Cavia porcellus Rpl22l1 – Uncharacterized protein

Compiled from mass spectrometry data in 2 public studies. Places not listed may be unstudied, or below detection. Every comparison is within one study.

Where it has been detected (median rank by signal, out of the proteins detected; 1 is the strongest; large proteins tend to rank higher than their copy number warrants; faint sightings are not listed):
- sclera  no. 3600 of 6100 (1 study)
- choroid  no. 3900 of 6700 (1 study)
- retina  no. 4400 of 6600 (1 study)

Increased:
- left ventricle free wall of guinea pig hearts | aortic constriction plus isoproterenol heart failure vs sham control | 1.6x (n=4)